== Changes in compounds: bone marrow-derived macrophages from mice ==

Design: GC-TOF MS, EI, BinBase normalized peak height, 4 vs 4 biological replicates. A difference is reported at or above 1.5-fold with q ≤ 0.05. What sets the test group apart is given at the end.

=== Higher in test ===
compound,factor
Citric acid,23x
Inosine,8.1x
Hypoxanthine,7.6x
Cystine,6.7x
Aconitic acid,5.5x
Itaconic acid,5.3x
Hexose 6-phosphate,3.4x
Palmitoleic acid,3x
Myristic acid,2.1x
"2,5-Dihydroxypyrazine",2.1x
Ribose,2.1x
5'-Methylthioadenosine,2x
Xanthine,1.9x
Heptadecanoic acid,1.8x
Adenine,1.8x
Arachidic acid,1.8x
Pentadecanoic acid,1.7x
Dihydroxyacetone,1.6x
Serine,1.5x

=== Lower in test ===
molecule,factor
Inosine monophosphate,12x
CMP,8x
Pyrophosphate,5.6x
Uric acid,5.6x
Sphingosine,5.5x
Aspartic acid,5x
Glutamic acid,4.6x
Uracil,3.4x
UDP-N-acetylglucosamine,2.9x
AMP,2.8x
Pyridoxal 5'-phosphate,2.5x
Malic acid,2.5x
Sorbitol,2.2x
Glycyl-Tyrosine,2.2x
Ethanolamine,2.1x
Pyruvic acid,1.9x
4-Aminobutyric acid,1.9x
Lactic acid,1.9x
Methionine,1.8x
2-Oxoglutaric acid,1.8x
beta-Alanine,1.7x
N-Acetylaspartic acid,1.6x
Glycerol 3-phosphate,1.6x
Fumaric acid,1.5x
Hexitol,1.5x

The comparison: LPS + IFN-gamma (18 h) vs untreated, in Hif1a knockout cells. Bone marrow-derived macrophages lacking the transcription factor HIF-1alpha were treated for 18 hours with LPS and IFN-gamma or with vehicle. HIF-1alpha is normally stabilized during inflammatory activation and supports the glycolytic switch of M1 macrophages. Metabolites were profiled by GC-TOF mass spectrometry.

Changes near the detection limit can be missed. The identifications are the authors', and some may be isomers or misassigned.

Even without HIF-1alpha, activation raises citrate and aconitic acid strongly and increases itaconic acid, the antimicrobial metabolite made from cis-aconitate. Inosine monophosphate and AMP fall while inosine and hypoxanthine rise, consistent with purine nucleotide breakdown, and aspartate and glutamate also drop.